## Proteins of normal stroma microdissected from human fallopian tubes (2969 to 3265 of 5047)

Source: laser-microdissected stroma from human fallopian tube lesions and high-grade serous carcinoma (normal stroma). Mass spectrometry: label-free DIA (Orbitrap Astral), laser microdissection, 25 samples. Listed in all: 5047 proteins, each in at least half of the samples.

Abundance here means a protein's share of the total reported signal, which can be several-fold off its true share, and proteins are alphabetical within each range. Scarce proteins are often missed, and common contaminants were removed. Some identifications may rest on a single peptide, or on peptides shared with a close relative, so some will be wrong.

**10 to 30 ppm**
AAAS – Aladin
ABCF3 – ATP-binding cassette sub-family F member 3
ADAMTSL1 – ADAMTS-like protein 1
AKR1C2 – Aldo-keto reductase family 1 member C2
ALDH18A1 – Delta-1-pyrroline-5-carboxylate synthase
ALG11 – GDP-Man:Man(3)GlcNAc(2)-PP-Dol alpha-1,2-mannosyltransferase
ALG5 – Dolichyl-phosphate beta-glucosyltransferase
ANGPTL2 – Angiopoietin-related protein 2
ARID1A – AT-rich interactive domain-containing protein 1A
ARL15 – ADP-ribosylation factor-like protein 15
ARL2BP – ADP-ribosylation factor-like protein 2-binding protein
ARMC1 – Armadillo repeat-containing protein 1
ARMC8 – Armadillo repeat-containing protein 8
ARRB1 – Beta-arrestin-1
ARSL – Arylsulfatase L
ASCC3 – Activating signal cointegrator 1 complex subunit 3
ATP2A3 – Sarcoplasmic/endoplasmic reticulum calcium ATPase 3
ATXN10 – Ataxin-10
BCS1L – Mitochondrial chaperone BCS1
BLOC1S1 – Biogenesis of lysosome-related organelles complex 1 subunit 1
BROX – BRO1 domain-containing protein BROX
C4BPB – C4b-binding protein beta chain
CAPN5 – Calpain-5
CASP1 – Caspase-1
CCDC102A – Coiled-coil domain-containing protein 102A
CD14 – Monocyte differentiation antigen CD14
CD2BP2 – CD2 antigen cytoplasmic tail-binding protein 2
CD47 – Leukocyte surface antigen CD47
CDH11 – Cadherin-11
CDKN1B – Cyclin-dependent kinase inhibitor 1B
CELF2 – CUGBP Elav-like family member 2
CELSR2 – Cadherin EGF LAG seven-pass G-type receptor 2
CEP43 – Centrosomal protein 43
CHAMP1 – Chromosome alignment-maintaining phosphoprotein 1
CHD2 – Chromodomain-helicase-DNA-binding protein 2
CHD3 – Chromodomain-helicase-DNA-binding protein 3
CHMP3 – Charged multivesicular body protein 3
CHST14 – Carbohydrate sulfotransferase 14
CLNS1A – Methylosome subunit pICln
CLPP – ATP-dependent Clp protease proteolytic subunit, mitochondrial
CLYBL – Citramalyl-CoA lyase, mitochondrial
CNOT10 – CCR4-NOT transcription complex subunit 10
CNPY3 – Protein canopy homolog 3
COQ5 – 2-methoxy-6-polyprenyl-1,4-benzoquinol methylase, mitochondrial
CPOX – Oxygen-dependent coproporphyrinogen-III oxidase, mitochondrial
CPSF1 – Cleavage and polyadenylation specificity factor subunit 1
CPSF2 – Cleavage and polyadenylation specificity factor subunit 2
CREG1 – Protein CREG1
CRNKL1 – Crooked neck-like protein 1
CRTAP – Cartilage-associated protein
CTSB – Cathepsin B
CUL2 – Cullin-2
CXorf38 – Uncharacterized protein CXorf38
CYFIP2 – Cytoplasmic FMR1-interacting protein 2
DARS2 – Aspartate--tRNA ligase, mitochondrial
DBR1 – Lariat debranching enzyme
DCTPP1 – dCTP pyrophosphatase 1
DDB2 – DNA damage-binding protein 2
DDX18 – ATP-dependent RNA helicase DDX18
DDX60 – Probable ATP-dependent RNA helicase DDX60
DENND4C – DENN domain-containing protein 4C
DEPTOR – DEP domain-containing mTOR-interacting protein
DERPC – Decreased expression in renal and prostate cancer protein
DHRS4 – Dehydrogenase/reductase SDR family member 4
DIP2B – Disco-interacting protein 2 homolog B
DNAJB4 – DnaJ homolog subfamily B member 4
DOCK4 – Dedicator of cytokinesis protein 4
DPM3 – Dolichol-phosphate mannosyltransferase subunit 3
DPP4 – Dipeptidyl peptidase 4
DRG1 – Developmentally-regulated GTP-binding protein 1
EHBP1L1 – EH domain-binding protein 1-like protein 1
EIF2A – Eukaryotic translation initiation factor 2A
EIF2B3 – Translation initiation factor eIF2B subunit gamma
EIF2B5 – Translation initiation factor eIF2B subunit epsilon
ELP3 – Elongator complex protein 3
EMC2 – ER membrane protein complex subunit 2
EMC4 – ER membrane protein complex subunit 4
EMC8 – ER membrane protein complex subunit 8
EMG1 – Ribosomal RNA small subunit methyltransferase NEP1
EPCAM – Epithelial cell adhesion molecule
EPS8 – Epidermal growth factor receptor kinase substrate 8
ETFDH – Electron transfer flavoprotein-ubiquinone oxidoreductase, mitochondrial
EXOC1 – Exocyst complex component 1
EXOC5 – Exocyst complex component 5
EXOC8 – Exocyst complex component 8
FAM50A – Protein FAM50A
FBXL8 – F-box/LRR-repeat protein 8
FETUB – Fetuin-B
FIBP – Acidic fibroblast growth factor intracellular-binding protein
FIS1 – Mitochondrial fission 1 protein
FKBP8 – Peptidyl-prolyl cis-trans isomerase FKBP8
FMO1 – Flavin-containing monooxygenase 1
FN3K – Fructosamine-3-kinase
FTO – Alpha-ketoglutarate-dependent dioxygenase FTO
GBF1 – Golgi-specific brefeldin A-resistance guanine nucleotide exchange factor 1
GNAI1 – Guanine nucleotide-binding protein G(i) subunit alpha-1
GOLGB1 – Golgin subfamily B member 1
GOLM1 – Golgi membrane protein 1
GPKOW – G-patch domain and KOW motifs-containing protein
GPLD1 – Phosphatidylinositol-glycan-specific phospholipase D
GRIPAP1 – GRIP1-associated protein 1
GRK2 – Beta-adrenergic receptor kinase 1
HARS2 – Histidine--tRNA ligase, mitochondrial
HECTD3 – E3 ubiquitin-protein ligase HECTD3
HGH1 – Protein HGH1 homolog
HMGA1 – High mobility group protein HMG-I/HMG-Y
HMOX1 – Heme oxygenase 1
HPR – Haptoglobin-related protein
HSD17B11 – Estradiol 17-beta-dehydrogenase 11
HSPA13 – Heat shock 70 kDa protein 13
HSPA4L – Heat shock 70 kDa protein 4L
ICAM1 – Intercellular adhesion molecule 1
IGLC3 – Immunoglobulin lambda constant 3
IGSF8 – Immunoglobulin superfamily member 8
INF2 – Inverted formin-2
INPPL1 – Phosphatidylinositol 3,4,5-trisphosphate 5-phosphatase 2
IPO9 – Importin-9
IQSEC1 – IQ motif and SEC7 domain-containing protein 1
ITGAM – Integrin alpha-M
KIRREL1 – Kin of IRRE-like protein 1
KRAS – GTPase KRas
LARP4B – La-related protein 4B
LARP7 – La-related protein 7
LDHAL6B – L-lactate dehydrogenase A-like 6B
LIPA – Lysosomal acid lipase/cholesteryl ester hydrolase
LRCH1 – Leucine-rich repeat and calponin homology domain-containing protein 1
LSM14A – Protein LSM14 homolog A
LSM7 – U6 snRNA-associated Sm-like protein LSm7
LTBP2 – Latent-transforming growth factor beta-binding protein 2
MAN2B2 – Epididymis-specific alpha-mannosidase
MAP3K20 – Mitogen-activated protein kinase kinase kinase 20
MARCKSL1 – MARCKS-related protein
MCM7 – DNA replication licensing factor MCM7
MECR – Enoyl-[acyl-carrier-protein] reductase, mitochondrial
MEGF6 – Multiple epidermal growth factor-like domains protein 6
METTL13 – eEF1A lysine and N-terminal methyltransferase
METTL16 – RNA N(6)-adenosine-methyltransferase METTL16
MMRN1 – Multimerin-1
MRC1 – Macrophage mannose receptor 1
MRPL13 – Large ribosomal subunit protein uL13m
MRPL22 – Large ribosomal subunit protein uL22m
MRPL37 – Large ribosomal subunit protein mL37
MRPL38 – Large ribosomal subunit protein mL38
MTMR6 – Phosphatidylinositol-3,5-bisphosphate 3-phosphatase MTMR6
MTX2 – Metaxin-2
MVD – Diphosphomevalonate decarboxylase
MYCBP2 – E3 ubiquitin-protein ligase MYCBP2
MYO1E – Unconventional myosin-Ie
NACC1 – Nucleus accumbens-associated protein 1
NBN – Nibrin
NCBP2 – Nuclear cap-binding protein subunit 2
NCCRP1 – F-box only protein 50
NCKIPSD – NCK-interacting protein with SH3 domain
NDUFAF3 – NADH dehydrogenase [ubiquinone] 1 alpha subcomplex assembly factor 3
NFASC – Neurofascin
NFYC – Nuclear transcription factor Y subunit gamma
NGLY1 – Peptide-N(4)-(N-acetyl-beta-glucosaminyl)asparagine amidase
NHP2 – H/ACA ribonucleoprotein complex subunit 2
NIBAN1 – Protein Niban 1
NIPSNAP1 – Protein NipSnap homolog 1
NOC2L – Nucleolar complex protein 2 homolog
NOL3 – Nucleolar protein 3
NPLOC4 – Nuclear protein localization protein 4 homolog
NR3C1 – Glucocorticoid receptor
NRP1 – Neuropilin-1
NUCB2 – Nucleobindin-2
NUMB – Protein numb homolog
NUP133 – Nuclear pore complex protein Nup133
NUP37 – Nucleoporin Nup37
NUP43 – Nucleoporin Nup43
OAS2 – 2'-5'-oligoadenylate synthase 2
OMD – Osteomodulin
P3H3 – Prolyl 3-hydroxylase 3
PARP10 – Protein mono-ADP-ribosyltransferase PARP10
PCYT2 – Ethanolamine-phosphate cytidylyltransferase
PDS5A – Sister chromatid cohesion protein PDS5 homolog A
PIK3C3 – Phosphatidylinositol 3-kinase catalytic subunit type 3
PLCB3 – 1-phosphatidylinositol 4,5-bisphosphate phosphodiesterase beta-3
PLCG2 – 1-phosphatidylinositol 4,5-bisphosphate phosphodiesterase gamma-2
PLEKHG3 – Pleckstrin homology domain-containing family G member 3
PNPT1 – Polyribonucleotide nucleotidyltransferase 1, mitochondrial
POF1B – Protein POF1B
POLDIP2 – Polymerase delta-interacting protein 2
PPP1R18 – Phostensin
PPP1R21 – Protein phosphatase 1 regulatory subunit 21
PPP1R9B – Neurabin-2
PPP4R3A – Serine/threonine-protein phosphatase 4 regulatory subunit 3A
PPP6C – Serine/threonine-protein phosphatase 6 catalytic subunit
PRKAR2B – cAMP-dependent protein kinase type II-beta regulatory subunit
PRKD2 – Serine/threonine-protein kinase D2
PRKG1 – cGMP-dependent protein kinase 1
PRP4K – Serine/threonine-protein kinase PRP4 homolog
PRPF3 – U4/U6 small nuclear ribonucleoprotein Prp3
PRPS1 – Ribose-phosphate pyrophosphokinase 1
PRR14 – Proline-rich protein 14
PRRC2C – Protein PRRC2C
PSAT1 – Phosphoserine aminotransferase
PTEN – Phosphatidylinositol 3,4,5-trisphosphate 3-phosphatase and dual-specificity protein phosphatase PTEN
PTER – N-acetyltaurine hydrolase
PTGR2 – Prostaglandin reductase 2
PTPN12 – Tyrosine-protein phosphatase non-receptor type 12
PTPN9 – Tyrosine-protein phosphatase non-receptor type 9
PUS1 – Pseudouridylate synthase 1 homolog
QNG1 – Queuosine 5'-phosphate N-glycosylase/hydrolase
RAB11FIP5 – Rab11 family-interacting protein 5
RAB27A – Ras-related protein Rab-27A
RABEP2 – Rab GTPase-binding effector protein 2
RABGAP1 – Rab GTPase-activating protein 1
RALGAPB – Ral GTPase-activating protein subunit beta
RBFOX2/RBFOX1 – RNA binding protein fox-1 homolog 2
RBM17 – Splicing factor 45
RCL1 – RNA 3'-terminal phosphate cyclase-like protein
REXO2 – Oligoribonuclease, mitochondrial
RFC4 – Replication factor C subunit 4
RFT1 – Man(5)GlcNAc(2)-PP-dolichol translocation protein RFT1
RGS10 – Regulator of G-protein signaling 10
RPTOR – Regulatory-associated protein of mTOR
S1PR3 – Sphingosine 1-phosphate receptor 3
SART1 – U4/U6.U5 tri-snRNP-associated protein 1
SASH3 – SAM and SH3 domain-containing protein 3
SAT2 – Thialysine N-epsilon-acetyltransferase
SCARF2 – Scavenger receptor class F member 2
SCFD1 – Sec1 family domain-containing protein 1
SDK1 – Protein sidekick-1
SEC61A1 – Protein transport protein Sec61 subunit alpha isoform 1
SEC62 – Translocation protein SEC62
SEL1L – Protein sel-1 homolog 1
SELENOM – Selenoprotein M
SEPTIN1 – Septin-1
SEPTIN6 – Septin-6
SERPINA7 – Thyroxine-binding globulin
SERPINB7 – Serpin B7
SERPINB8 – Serpin B8
SETD3 – Actin-histidine N-methyltransferase
SGCE – Epsilon-sarcoglycan
SH3BGRL2 – SH3 domain-binding glutamic acid-rich-like protein 2
SHANK3 – SH3 and multiple ankyrin repeat domains protein 3
SKIC2 – Superkiller complex protein 2
SLAIN2 – SLAIN motif-containing protein 2
SLC12A2 – Solute carrier family 12 member 2
SLC3A2 – Amino acid transporter heavy chain SLC3A2
SLC44A1 – Choline transporter-like protein 1
SLC4A2 – Anion exchange protein 2
SNAP29 – Synaptosomal-associated protein 29
SNED1 – Sushi, nidogen and EGF-like domain-containing protein 1
SNTA1 – Alpha-1-syntrophin
SNX27 – Sorting nexin-27
SORBS2 – Sorbin and SH3 domain-containing protein 2
SORD – Sorbitol dehydrogenase
SPECC1L – Cytospin-A
SPG21 – Maspardin
SPIN1 – Spindlin-1
STAT2 – Signal transducer and activator of transcription 2
STEAP3 – Metalloreductase STEAP3
STK3 – Serine/threonine-protein kinase 3
STRN – Striatin
SUDS3 – Sin3 histone deacetylase corepressor complex component SDS3
SUGP2 – SURP and G-patch domain-containing protein 2
TAMALIN – Protein TAMALIN
TARS2 – Threonine--tRNA ligase, mitochondrial
TBC1D15 – TBC1 domain family member 15
TBL2 – Transducin beta-like protein 2
TEAD1 – Transcriptional enhancer factor TEF-1
TIMMDC1 – Complex I assembly factor TIMMDC1, mitochondrial
TM9SF4 – Transmembrane 9 superfamily member 4
TMED7 – Transmembrane emp24 domain-containing protein 7
TPMT – Thiopurine S-methyltransferase
TRIM2 – Tripartite motif-containing protein 2
TRIM21 – E3 ubiquitin-protein ligase TRIM21
TRIM47 – E3 ubiquitin-protein ligase TRIM47
TRIP12 – E3 ubiquitin-protein ligase TRIP12
TRMT10C – tRNA methyltransferase 10 homolog C
TSC2 – Tuberin
TTC28 – Tetratricopeptide repeat protein 28
TTC4 – Tetratricopeptide repeat protein 4
UBE2E1/UBE2E3/UBE2E2 – Ubiquitin-conjugating enzyme E2 E1
UBFD1 – Ubiquitin domain-containing protein UBFD1
UFSP2 – Ufm1-specific protease 2
UNC119B – Protein unc-119 homolog B
UNK – RING finger protein unkempt homolog
USP39 – Ubiquitin carboxyl-terminal hydrolase 39
USP4 – Ubiquitin carboxyl-terminal hydrolase 4
VAMP7 – Vesicle-associated membrane protein 7
VANGL2 – Vang-like protein 2
VPS11 – Vacuolar protein sorting-associated protein 11 homolog
VPS4B – Vacuolar protein sorting-associated protein 4B
WASHC2A – WASH complex subunit 2A
WDR33 – pre-mRNA 3' end processing protein WDR33
WDR35 – WD repeat-containing protein 35
YAP1 – Transcriptional coactivator YAP1
YIF1A – Protein YIF1A
YTHDC1 – YTH domain-containing protein 1
ZBTB20 – Zinc finger and BTB domain-containing protein 20
ZC2HC1A – Zinc finger C2HC domain-containing protein 1A
ZC3H7B – Zinc finger CCCH domain-containing protein 7B
ZFR – Zinc finger RNA-binding protein
ZNF326 – DBIRD complex subunit ZNF326